Title: Antigen peptide transporter 1 (A0A1V0E3W5) in Homo sapiens

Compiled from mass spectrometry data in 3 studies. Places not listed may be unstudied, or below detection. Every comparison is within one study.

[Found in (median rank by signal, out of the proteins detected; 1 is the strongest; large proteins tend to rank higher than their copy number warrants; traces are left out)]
craniopharyngioma — #1400 of 5300 (1 study)
gingival fibroblasts (Homo sapiens with Human alphaherpesvirus 1) — #2600 of 5200 (1 study)

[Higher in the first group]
HSV-1 infection 36 h vs 0 h — human gingival fibroblasts cultured in vitro — 2.4× (n=3)
HSV-1 infection 48 h vs 0 h — human gingival fibroblasts cultured in vitro — 2.6× (n=3)
HSV-1 infection 72 h vs 0 h — human gingival fibroblasts cultured in vitro — 3.3× (n=3)
interferon gamma (M1 polarisation) vs M-CSF-only control — surface proteins of human monocyte-derived macrophages differentiated in culture from CD14+ blood monocytes — 13× (n=2)